# RALGPS2 Ras-specific guanine nucleotide-releasing factor RalGPS2 in Homo sapiens

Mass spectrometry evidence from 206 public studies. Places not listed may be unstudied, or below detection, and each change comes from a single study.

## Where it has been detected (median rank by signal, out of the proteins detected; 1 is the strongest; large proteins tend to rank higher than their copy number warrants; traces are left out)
- B cells [no. 830 of 4400 (2 studies, 520 to 1100)]
- testis [no. 1400 of 5700 (1 study)]
- chronic lymphocytic leukemia cells [no. 1400 of 3800 (3 studies, 1100 to 1500)]
- HPAC cells [no. 1900 of 6100 (1 study)]
- AsPC-1 cells [no. 1800 of 5300 (2 studies, 1600 to 2100)]
- naive B cells [no. 1600 of 3300 (2 studies, 1200 to 2100)]
- cancer-associated fibroblasts [no. 2300 of 6700 (2 studies, 1900 to 2700)]
- skin fibroblasts [no. 1800 of 3800 (3 studies, 1500 to 4100)]
- hESC-derived organoids [no. 2500 of 7200 (1 study)]
- bone marrow plasma cells [no. 2400 of 5900 (1 study)]
- OE33 cells [no. 2300 of 5500 (1 study)]
- MRC-5 cells [no. 2400 of 5900 (1 study)]
- iPSC-derived midbrain progenitor cells [no. 2700 of 6700 (1 study)]
- OCI-Ly1 cells [no. 2900 of 7900 (1 study)]
- cultured breast cell line [no. 2800 of 6900 (1 study)]
- iPSC-derived dopaminergic neurons [no. 3100 of 8800 (1 study)]
- fibroblasts [no. 2900 of 7300 (1 study)]
- fibroblasts (Homo sapiens with Murine respirovirus) [no. 2900 of 7300 (1 study)]
- Panc 10.05 cells [no. 2600 of 5500 (1 study)]
- SUM159PT cells [no. 2800 of 6400 (3 studies, 2100 to 3500)]
- neutrophils [no. 1900 of 2900 (1 study)]
- MRC-5 cells (Homo sapiens with Simian adenovirus Y25 with Severe acute respiratory syndrome coronavirus 2) [no. 2800 of 5900 (1 study)]
- Hs 578T cells [no. 2800 of 5500 (1 study)]
- foreskin fibroblasts [no. 3200 of 7200 (1 study)]
- osteoblasts [no. 3200 of 7100 (1 study)]
- MEL202 R625G-DEG cells [no. 3500 of 7900 (1 study)]
- tonsil [no. 2800 of 5000 (1 study)]
- D283 Med cells [no. 3900 of 9600 (1 study)]
- induced neurons [no. 3600 of 8100 (2 studies, 2600 to 4700)]
- BJ-5ta cells [no. 3300 of 6400 (1 study)]
- HFFF-TERT fibroblasts (Homo sapiens with human cytomegalovirus) [no. 3600 of 7300 (1 study)]
- iPSC-derived neurons [no. 3700 of 7600 (2 studies, 3300 to 4200)]
- SCaBER cells [no. 3200 of 5400 (1 study)]
- Ramos cells [no. 3600 of 6700 (2 studies, 2800 to 4400)]
- Burkitt lymphoma tumor [no. 3000 of 4900 (1 study)]
- T47D cells [no. 3200 of 5200 (2 studies, 3100 to 3200)]
- JeKo-1 cells [no. 3300 of 5500 (1 study)]
- DKFZ-BT40 cells [no. 3300 of 5600 (1 study)]
- ovarian clear cell carcinoma cells [no. 3400 of 6100 (1 study)]
- 1321N1 cells [no. 4600 of 11000 (1 study)]
- 2-cell embryo [no. 3500 of 6100 (1 study)]
- SW1990 cells [no. 3800 of 7000 (1 study)]
- PSN1 cells [no. 4200 of 8900 (1 study)]
- 22Rv1 cells [no. 3700 of 6700 (3 studies, 3300 to 3700)]
- sperm [no. 3200 of 5000 (4 studies, 2500 to 3500)]
- iPSC-derived neuronal cells [no. 4000 of 7600 (1 study)]
- metastatic pancreatic ductal adenocarcinoma tumor [no. 3800 of 7000 (1 study)]
- germinal vesicle oocytes [no. 3600 of 6000 (1 study)]
- embryonic stem cells [no. 4100 of 8100 (4 studies, 3700 to 4500)]
- Flp-In 293 cells [no. 4100 of 7700 (1 study)]
- skin organoid epidermis [no. 3900 of 7100 (1 study)]
- DKFZ-BT66 cells [no. 3500 of 5700 (1 study)]
- dermal fibroblasts [no. 4100 of 7500 (2 studies)]
- BT-549 cells [no. 3700 of 6100 (2 studies, 3000 to 4400)]
- LX-2 cells [no. 4000 of 7300 (2 studies, 4000 to 4100)]
- MCF-7 cells [no. 4000 of 7000 (4 studies, 3200 to 4900)]
- peripheral blood mononuclear cells [no. 3600 of 5900 (3 studies, 1200 to 4000)]
- HaCaT cells [no. 4400 of 8400 (3 studies, 4100 to 5100)]
- LP-1 cells [no. 4300 of 8100 (1 study)]
- H441 cells [no. 4300 of 7700 (2 studies, 4100 to 4400)]
- cerebral organoids [no. 4100 of 7200 (2 studies, 3600 to 4700)]
- cholangiocytes [no. 4200 of 7500 (1 study)]
- neural progenitor cells [no. 4200 of 7500 (2 studies, 3200 to 5300)]
- induced pluripotent stem cells [no. 4400 of 7800 (7 studies, 3800 to 6100)]
- MCF7 and T47D cells [no. 4300 of 7400 (1 study)]
- K029A cells [no. 4100 of 6600 (1 study)]
- MDA-MB-231 cells [no. 4800 of 9300 (5 studies, 3500 to 6000)]
- brain organoids (Homo sapiens with Oropouche virus) [no. 3600 of 5200 (1 study)]
- blood outgrowth endothelial cells [no. 4600 of 8300 (1 study)]
- LS180 cells [no. 5200 of 11000 (1 study)]
- HMC3 cells [no. 4500 of 8200 (1 study)]
- Huh7 cells [no. 4800 of 9000 (2 studies, 3500 to 6100)]
- iPSC-derived cardiomyocytes [no. 5300 of 11000 (1 study)]
- embryoid bodies [no. 4300 of 7200 (1 study)]
- SK-BR-3 cells [no. 3800 of 5600 (1 study)]
- OECM-1 cells [no. 4200 of 6700 (1 study)]
- HCCLM3 cells [no. 3900 of 5800 (1 study)]
- K562 cells [no. 4600 of 7900 (4 studies, 3500 to 5600)]
- synovial fibroblasts [no. 4000 of 6000 (1 study)]
- trophectoderm-like cells [no. 4800 of 8600 (1 study)]
- A549 cells [no. 4600 of 7600 (4 studies, 4300 to 4600)]
- A375 cells [no. 4700 of 8000 (3 studies, 3000 to 5800)]
- T24 cells [no. 4600 of 7700 (2 studies, 3700 to 5500)]
- HEK293T cells [no. 4500 of 7300 (7 studies, 2000 to 5900)]
- prostate cancer cells [no. 5200 of 9600 (1 study)]
- HepG2 cells [no. 4600 of 7700 (3 studies, 1900 to 5300)]
- mesangial cells [no. 4400 of 6800 (1 study)]
- A549 cells (Homo sapiens with Simian adenovirus Y25 with Severe acute respiratory syndrome coronavirus 2) [no. 4200 of 6400 (1 study)]
- TIG-3 cells [no. 4300 of 6700 (1 study)]
- MCF10A cells [no. 4900 of 8400 (2 studies, 4800 to 4900)]
- NCI-H1568 cells [no. 4500 of 7200 (1 study)]
- cancer cell lines [no. 4400 of 6900 (2 studies, 4200 to 4700)]
- 1BR3-hTERT cells [no. 4600 of 7400 (1 study)]
- PC-3 cells [no. 4400 of 6900 (5 studies, 1200 to 4700)]
- T-ALL cells [no. 4600 of 7500 (1 study)]
- LS1034 cells [no. 4800 of 7900 (1 study)]
- endothelial colony forming cells [no. 4900 of 8300 (1 study)]
- SK-MEL-28 cells [no. 5600 of 11000 (1 study)]
- mesenchymal stem cells [no. 4600 of 7200 (2 studies, 4000 to 5200)]
- MM.1S cells [no. 5000 of 8300 (1 study)]
- iPSC-derived neural cells [no. 5000 of 8300 (1 study)]
- HaCaT cells (Homo sapiens with Human alphaherpesvirus 1) [no. 4400 of 6600 (1 study)]
- GAMG cells [no. 4500 of 6600 (1 study)]
- osteosarcoma cells [no. 4600 of 7100 (1 study)]
- ARPE-19 cells [no. 5100 of 8300 (1 study)]
- bone marrow mesenchymal stem cells [no. 4700 of 7100 (1 study)]
- Calu-3 cells (Homo sapiens with Severe acute respiratory syndrome coronavirus 2) [no. 4900 of 7500 (2 studies, 4700 to 5100)]
- HEK293 cells [no. 5100 of 7900 (4 studies, 3200 to 5900)]
- IMR-90 cells [no. 4900 of 7500 (1 study)]
- MDA-MB-468 cells [no. 6000 of 11000 (1 study)]
- LM2 cells [no. 4900 of 7400 (1 study)]
- SH-SY5Y cells [no. 5600 of 9400 (4 studies, 2400 to 6000)]
- SEM cells [no. 5200 of 8100 (1 study)]
- melanoma [no. 5000 of 7300 (1 study)]
- HAP1 cells [no. 5200 of 8000 (4 studies, 4300 to 6600)]
- A431 cells [no. 5300 of 7900 (1 study)]
- A549 cells (Homo sapiens with Influenza A virus) [no. 5500 of 8600 (1 study)]
- NALM-6 cells [no. 5400 of 8100 (1 study)]
- SW480 cells [no. 5600 of 8500 (1 study)]
- NCI-H1975 cells [no. 5500 of 7900 (1 study)]
- OPM-2 cells [no. 5600 of 8100 (1 study)]
- U2OS cells [no. 6000 of 9300 (2 studies, 5600 to 6500)]
- cardiac endothelial cells [no. 5800 of 8400 (1 study)]
- lung endothelial cells [no. 5900 of 8500 (1 study)]
- aortic endothelial cells [no. 5900 of 8600 (1 study)]
- liver endothelial cells [no. 5900 of 8400 (1 study)]
- NCI-H660 cells [no. 6400 of 9500 (1 study)]
- HCT116 cells [no. 7300 of 11000 (1 study)]

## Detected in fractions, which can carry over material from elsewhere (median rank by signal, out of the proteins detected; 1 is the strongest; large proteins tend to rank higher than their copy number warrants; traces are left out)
- SEM cells, cell surface [no. 86 of 2400 (1 study)]
- TOM-1 cells, cell surface [no. 200 of 2300 (1 study)]
- BV-173 cells, cell surface [no. 230 of 2500 (1 study)]
- HF-TERT fibroblasts, cell surface (Homo sapiens with human cytomegalovirus) [no. 300 of 1700 (1 study)]
- plasma cells, cell surface [no. 720 of 3500 (1 study)]
- fibroblasts, cytosol [no. 1400 of 6100 (1 study)]
- fibroblasts, cytosol (Homo sapiens with Murine respirovirus) [no. 1500 of 5900 (1 study)]

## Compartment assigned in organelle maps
- cytosol [U2OS cells, NCI-H727 cells, SGBS preadipocytes]
- cytosol, including cytoskeleton [MCF7 cells, NCI-H322 cells]

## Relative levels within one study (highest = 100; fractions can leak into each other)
- BT-549 cells 100, HCC1954 cells 82, LCC2 cells 82, HCC1937 cells 73, down to HCC1187 cells 42
- HCC1419 cells 100, T47D cells 76, SUM149PT cells 72, HCC1143 cells 71, down to MCF7 cells 51
- BT-549 cells 100, MDA-MB-453 cells 62, MDA-MB-468 cells 59, HCC1937 cells 57, down to HCC2157 cells 39
- foreskin fibroblasts 100, embryoid bodies 55, induced pluripotent stem cells 53
- SEM cells cell surface 100, TOM-1 cells cell surface 33, BV-173 cells cell surface 19, SUP-B15 cells cell surface 2, down to REH cells cell surface 1
- MN-60 cells 100, 380 cells 60, COG-LL-355h cells 53, Kasumi-2 cells 52, down to ALL-PO cells 14
- AsPC-1 cells 100, HPAC cells 80, Panc 10.05 cells 46, SW1990 cells 23, down to MIA PaCa-2 cells 4
- fractions of neural stem cells: cytosol 100, whole 78, nucleus 32
- fractions of HEK293T cells: whole 100, microsomes 69, REEP5-positive ER membrane vesicles 39

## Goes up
- 22Rv1 prostate cancer cells vs benign RWPE-1 cells, both in MEM — human 22Rv1 prostate cancer cells vs human RWPE-1 benign prostate epithelial cells — 3.8-fold (n=3)
- doxycycline-induced EWSR1-FLI1 knockdown vs untreated — human CHLA-10 Ewing sarcoma cells with doxycycline-inducible EWSR1-FLI1 shRNA — 2-fold (n=3)
- MLN4924 (2 µM, 24 h) vs DMSO — human HEK293T cells — 1.9-fold (n=3)
- chronic heat stress 39 °C for 4 days vs 37 °C, wild type — human HEK293T cells — 1.6-fold (n=3)
- day 1 vs day 0 of neuronal differentiation — H9 human embryonic stem cells differentiating into induced neurons by NGN2 induction — 1.5-fold (n=2)
- day 2 vs day 0 of neuronal differentiation — H9 human embryonic stem cells differentiating into induced neurons by NGN2 induction — 2-fold (n=2)
- day 4 vs day 0 of neuronal differentiation — H9 human embryonic stem cells differentiating into induced neurons by NGN2 induction — 1.7-fold (n=2)
- day 6 vs day 0 of neuronal differentiation — H9 human embryonic stem cells differentiating into induced neurons by NGN2 induction — 1.7-fold (n=2); this study has 3 more such comparisons
- day 21 of neuronal differentiation vs undifferentiated iPSCs — human KOLF2.1J iPSCs differentiated into neurons in culture — 1.6-fold (n=5)
- day 28 of neuronal differentiation vs undifferentiated iPSCs — human KOLF2.1J iPSCs differentiated into neurons in culture — 1.5-fold (n=5)
- chronic BRAF-inhibitor resistant vs parental, both DMSO-treated — human K029A melanoma cells — 1.4-fold (n=3)
- imatinib-resistant ImR vs parental K562, both drug-free — human K562 chronic myeloid leukemia cells and their imatinib-resistant derivative ImR — 1.7-fold (n=4)
- PUM2 siRNA vs non-targeting siRNA — human KGN granulosa tumor cells — 1.7-fold (n=3)
- 10 nM R1881 vs ethanol vehicle — human LNCaP cells grown in charcoal-stripped serum medium — quantified only in R1881 (n=3)
- PC3 prostate cancer cells vs benign RWPE-1 cells, both in MEM — human PC3 prostate cancer cells vs human RWPE-1 benign prostate epithelial cells — 2.5-fold (n=3)
- hypoxia vs normoxia, both at pH 6.4 — human SW1222 colorectal cancer cells — 2-fold (n=3)
- acidic pH 6.4 vs pH 7.4, both in hypoxia — human SW1222 colorectal cancer cells — 1.7-fold (n=3)
- MVA infection with cytosine arabinoside (12 h) vs mock-infected (12 h) — PMA-differentiated human THP-1 macrophages — 1.3-fold (n=2)
- TBXT-inhibiting DARPin D4 vs control DARPin E3_5, both with IGFBP3 knockout — human UM-Chor1 chordoma cells expressing Cas9 — 2.2-fold (n=3)

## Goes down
- EBV infection (2 days) vs uninfected — primary B cells isolated from human peripheral blood and cultured — 2-fold (n=3)
- EBV infection (4 days) vs uninfected — primary B cells isolated from human peripheral blood and cultured — 4.2-fold (n=3)
- EBV infection (7 days) vs uninfected — primary B cells isolated from human peripheral blood and cultured — 5-fold (n=3)
- EBV infection (14 days) vs uninfected — primary B cells isolated from human peripheral blood and cultured — 5.8-fold (n=3)
- EBV infection (28 days) vs uninfected — primary B cells isolated from human peripheral blood and cultured — 6.6-fold (n=3)
- 48 h after BCR stimulation vs before stimulation — primary chronic lymphocytic leukemia B cells from peripheral blood of patients, cultured ex vivo — 1.8-fold (n=6)
- 96 h after BCR stimulation vs before stimulation — primary chronic lymphocytic leukemia B cells from peripheral blood of patients, cultured ex vivo — 2.7-fold (n=6)
- everolimus vs DMSO — CT5-3hTERT cancer-associated fibroblast spheroids — 1.9-fold (n=3)
- omipalisib vs DMSO — CT5-3hTERT cancer-associated fibroblast spheroids — 1.8-fold (n=3)
- YRDC knockdown vs control knockdown, both in high threonine medium — human GSC456 glioblastoma stem cells — 1.4-fold (n=4)
- gefitinib-resistant HCC827/GR vs parental HCC827 — human HCC827 lung adenocarcinoma cells — 1.6-fold (n=3)
- hypoxia (1% O2, 1 week) vs normoxia (21% O2) — human HEK293 wild-type cells — 1.8-fold (n=3)
- HCMV infection (72 h) vs mock, in wild-type cells — human HFF-1 foreskin fibroblasts — quantified only in WT mock 72h (n=4)
- Torin2 (24 h) vs DMSO — human HMC3 microglial cells — 1.7-fold (n=3)
- day 7 of neuronal induction vs undifferentiated iPSCs — human iPSC-derived cells carrying doxycycline-inducible NGN2, cultured feeder-free — 1.6-fold (n=3)
- iPSC 201B7 vs parental dermal fibroblasts — human induced pluripotent stem cells 201B7 vs human dermal fibroblasts HDF1388 in culture — 2.1-fold (n=3)
- iPSC-derived endothelial cells (day 21) vs undifferentiated iPSCs — human iPSC-derived endothelial cells vs human induced pluripotent stem cells — 4.1-fold (n=3)
- day 7 of neuronal differentiation vs undifferentiated iPSCs — human KOLF2.1J iPSCs differentiated into neurons in culture — 1.6-fold (n=5)
- CTL019 CAR-T cells (3 days) vs no CAR-T cells, non-targeting control — human JeKo-1 mantle cell lymphoma cells with CRISPR activation — 2.9-fold (n=3)
- LNCaP prostate cancer cells vs benign RWPE-1 cells, both in MEM — human LNCaP prostate cancer cells vs human RWPE-1 benign prostate epithelial cells — quantified only in RWPE-1 MEM (n=3)
- 25% cell-free amniotic fluid vs none, both with TGFb — human LX2 hepatic stellate cells — 1.5-fold (n=3)
- TGF-β1 vs untreated — human LX-2 hepatic stellate cell line lysates — 1.5-fold (n=6)
- tamoxifen-resistant (TAMR) cells with 4-hydroxytamoxifen vs parental cells in normal medium — human MCF7 breast cancer cells — 2.6-fold (n=3)
- IGF1 supplementation vs none, day 8 of differentiation — primary human myotubes differentiated in culture from skeletal muscle myoblasts in serum-free medium — 5.1-fold (n=4)
- day 10 vs day 1 of differentiation, without IGF1 — primary human myotubes differentiated in culture from skeletal muscle myoblasts in serum-free medium — 3.7-fold (n=4)
- day 10 vs day 1 of differentiation, with IGF1 — primary human myotubes differentiated in culture from skeletal muscle myoblasts in serum-free medium — 12-fold (n=4)
- 500 nM brequinar (7 days) vs DMSO — human PaTu-8902 pancreatic cancer cells — 1.8-fold (n=3)
- 5 uM brequinar (7 days) vs DMSO — human PaTu-8902 pancreatic cancer cells — 1.9-fold (n=3)
- rosiglitazone vs DMSO (8 days) — in vitro differentiated human SGBS adipocytes — 1.7-fold (n=3)
- etoposide-resistant WERI-ETOR vs parental WERI-RB1 — human WERI-RB1 retinoblastoma cells — 1.8-fold (n=5)

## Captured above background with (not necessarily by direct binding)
- LYN-miniTurbo pull-down vs GFP-miniTurbo, both DMSO — streptavidin pull-downs of miniTurbo proximity labelling in human Flp-In T-REx 293 cells — 3.4-fold (n=3)

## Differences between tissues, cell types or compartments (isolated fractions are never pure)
- blood outgrowth endothelial cells vs umbilical vein endothelial cells, both untreated — Homo sapiens — 1.9-fold higher (n=3)
- membrane/organelle fraction vs cytosol, resting cells — Homo sapiens CD4+ T cells — 2.9-fold lower (n=3)
- CD8+ T cells vs B cells — Homo sapiens — quantified only in B cells (n=4)
- fibroblasts vs iPSCs — Homo sapiens — 1.9-fold higher (n=3)
- foreskin fibroblasts vs H9 embryonic stem cells — Homo sapiens — 1.7-fold higher (n=3)
- foreskin fibroblasts vs HS980 embryonic stem cells — Homo sapiens — 1.7-fold higher (n=3)
- microsomes vs cell lysate — human HEK293T cells expressing cleavable epitope-tagged REEP5 — 1.4-fold lower (n=3)
- nucleus vs whole cell input — human neural stem cells — 2.4-fold lower (n=4)
- nucleus vs cytosol — human neural stem cells — 3.1-fold lower (n=4)

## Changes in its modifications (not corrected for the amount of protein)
- S23 phosphorylation (Q86X27): MRTX1257 (24 h) vs DMSO — human MIA PaCa-2 pancreatic cancer cells — 1.4-fold higher (n=4)
- S23 phosphorylation (Q86X27): MRTX1257 (72 h) vs DMSO — human SW837 colorectal cancer cells — 1.6-fold higher (n=4)
- S296 phosphorylation (Q86X27): 30 min anti-IgM stimulation vs unstimulated, both with DMSO solvent — human BL-2 Burkitt lymphoma cells — 1.9-fold lower (n=2)
- S296 phosphorylation (Q86X27): 10% serum (10 min) vs untreated — human HaCaT cells — 2-fold higher (n=4)
- S296 phosphorylation (Q86X27): Salmonella infection (30 min) vs uninfected — human HCT116 cells — 1.8-fold higher (n=3)
- S296 phosphorylation (Q86X27): Salmonella infection (2 h) vs uninfected — human HCT116 cells — 1.7-fold higher (n=3)
- S296 phosphorylation (Q86X27): 14H SGK inhibitor vs DMSO, both with IGF1 — human HEK293 cells — 1.6-fold lower (n=3)
- S296 phosphorylation (Q86X27): MRTX1257 (24 h) vs DMSO — human MIA PaCa-2 pancreatic cancer cells — 1.8-fold higher (n=4)
- S296 phosphorylation (Q86X27): 10% serum (10 min) vs untreated — human ML-1 cells — 2.8-fold lower (n=4)
- S296 phosphorylation (Q86X27): copanlisib plus subasumstat (24 h) vs vehicle control (24 h) — human pancreatic ductal adenocarcinoma cells — 2-fold higher (n=3)
- S296 phosphorylation (Q86X27): 4 days vs 0 min of differentiation — human pluripotent stem cells differentiating into cerebral organoids — 1.5-fold higher (n=4)
- S296 phosphorylation (Q86X27): 8 days vs 0 min of differentiation — human pluripotent stem cells differentiating into cerebral organoids — 2.1-fold higher (n=4)
- S296 and/or S308 phosphorylation (Q86X27): tamoxifen-resistant (TAMR) vs parental, both serum-starved and unstimulated — human MCF7 breast cancer cells — 4.1-fold lower (n=3)
- S296 and/or S308 phosphorylation (Q86X27): vvDD-IL2 vaccinia virus infection vs mock — human PANC-1 pancreatic carcinoma cells — 2.4-fold lower (n=4)
- S308 phosphorylation (Q86X27): 30 min anti-IgM stimulation vs unstimulated, both with DMSO solvent — human BL-2 Burkitt lymphoma cells — 2.3-fold lower (n=2)
- S308 phosphorylation (Q86X27): VEGFA (5 min) vs untreated — human coronary artery endothelial cells in culture — 1.9-fold higher (n=4)
- S308 phosphorylation (Q86X27): 10% serum (10 min) vs untreated — human HaCaT cells — 1.6-fold lower (n=4)
- S308 phosphorylation (Q86X27): Salmonella infection (30 min) vs uninfected — human HCT116 cells — 2.9-fold lower (n=3)
- S308 phosphorylation (Q86X27): 14H SGK inhibitor vs DMSO, both with IGF1 — human HEK293 cells — 1.9-fold lower (n=3)
- S308 phosphorylation (Q86X27): monkeypox virus infection (12 h) vs mock — human foreskin fibroblast HFF-1 cells — 1.6-fold lower (n=5)
- S308 phosphorylation (Q86X27): kinase-dead DYRK1A(K188R)-SFB vs wild-type DYRK1A-SFB overexpression — human RPE-1 retinal pigment epithelial cells — 1.4-fold higher (n=4)
- S308 phosphorylation (Q86X27): 8 days vs 0 min of differentiation — human pluripotent stem cells differentiating into cerebral organoids — 1.6-fold higher (n=4)
- S329 phosphorylation (Q86X27): tamoxifen-resistant (TAMR) vs parental, both serum-starved and unstimulated — human MCF7 breast cancer cells — 7.7-fold lower (n=3)
- S329 phosphorylation (Q86X27): 8 days vs 0 min of differentiation — human pluripotent stem cells differentiating into cerebral organoids — 1.5-fold higher (n=4)
- S343 phosphorylation (Q86X27): 10% serum (10 min) vs untreated — human HaCaT cells — 1.6-fold higher (n=4)
- S343 phosphorylation (Q86X27): calcium ionophore-derived EVs (30 min) vs PBS — human HMEC-1 microvascular endothelial cells — 1.5-fold lower (n=3)
- S343 phosphorylation (Q86X27): DYRK1B-SFB overexpression (doxycycline, 36 h) vs DYRK1B control line — human RPE1 epithelial cells — 1.3-fold lower (n=2)
- S37 phosphorylation (Q86X27): 30 min anti-IgM stimulation vs unstimulated, both with DMSO solvent — human BL-2 Burkitt lymphoma cells — 2-fold higher (n=2)
- S37 phosphorylation (Q86X27): 10% serum (10 min) vs untreated — human HaCaT cells — 2.7-fold higher (n=4)
- S37 phosphorylation (Q86X27): glucagon vs vehicle — human hepatocellular carcinoma cells, phosphopeptide-enriched — quantified only in glucagon (n=4)
- S37 phosphorylation (Q86X27): cisplatin for 24 h vs untreated, V5 control cells — human OVCAR5 ovarian cancer cells — 2.7-fold lower (n=4)
- S37 phosphorylation (Q86X27): cisplatin for 24 h vs untreated, V5-CT45 cells — human OVCAR5 ovarian cancer cells — quantified only in CT45 untreated (n=4)
- S422 phosphorylation (Q86X27): 10% serum (10 min) vs untreated — human HaCaT cells — 1.6-fold higher (n=4)
- S422 phosphorylation (Q86X27): 4 days vs 0 min of differentiation — human pluripotent stem cells differentiating into cerebral organoids — 1.9-fold lower (n=4)
- S422 phosphorylation (Q86X27): 8 days vs 0 min of differentiation — human pluripotent stem cells differentiating into cerebral organoids — 1.7-fold lower (n=4)
- T290 phosphorylation (Q86X27): 30 min anti-IgM stimulation vs unstimulated, both with DMSO solvent — human BL-2 Burkitt lymphoma cells — 3.3-fold lower (n=2)
- T290 phosphorylation (Q86X27): 10% serum (10 min) vs untreated — human HaCaT cells — 46-fold lower (n=4)
- T290 phosphorylation (Q86X27): MRTX1257 (24 h) vs DMSO — human MIA PaCa-2 pancreatic cancer cells — 1.6-fold higher (n=4)
- T290 phosphorylation (Q86X27): 8 days vs 0 min of differentiation — human pluripotent stem cells differentiating into cerebral organoids — 1.7-fold higher (n=4)
- T326 phosphorylation (Q86X27): tamoxifen-resistant (TAMR) vs parental, both serum-starved and unstimulated — human MCF7 breast cancer cells — 7.7-fold lower (n=3)
- T326 phosphorylation (Q86X27): 2 µM rosiglitazone vs solvent control — differentiated human SGBS adipocytes at day 12 — 1.7-fold lower (n=4)
- T361 phosphorylation (Q86X27): MRTX1257 (24 h) vs DMSO — human MIA PaCa-2 pancreatic cancer cells — 1.7-fold higher (n=4)
- T361 phosphorylation (Q86X27): 18 nM carfilzomib (24 h) vs DMSO — human MM.1S multiple myeloma cells — 4.5-fold higher (n=3)
- T361 phosphorylation (Q86X27): copanlisib plus subasumstat (24 h) vs vehicle control (24 h) — human pancreatic ductal adenocarcinoma cells — 1.7-fold higher (n=3)
- T361 phosphorylation (Q86X27): 2 µM rosiglitazone vs solvent control — differentiated human SGBS adipocytes at day 12 — quantified only in rosiglitazone (n=4)
- T361 phosphorylation (Q86X27): differentiated adipocytes (solvent) vs preadipocytes — differentiated human SGBS adipocytes at day 12 vs human SGBS preadipocytes — quantified only in preadipocytes (n=4)
- T361 phosphorylation (Q86X27): 8 days vs 0 min of differentiation — human pluripotent stem cells differentiating into cerebral organoids — 1.5-fold higher (n=4)
- T361 phosphorylation (Q86X27): MRTX1257 (24 h) vs DMSO — human SW837 colorectal cancer cells — 1.3-fold higher (n=4)
- T361 phosphorylation (Q86X27): 10 µM L41 (72 h) vs untreated — human U251 glioblastoma cells — 2.1-fold lower (n=4)
- Y53 phosphorylation (Q86X27): 10% serum (10 min) vs untreated — human DLD-1 cells — 11-fold lower (n=4)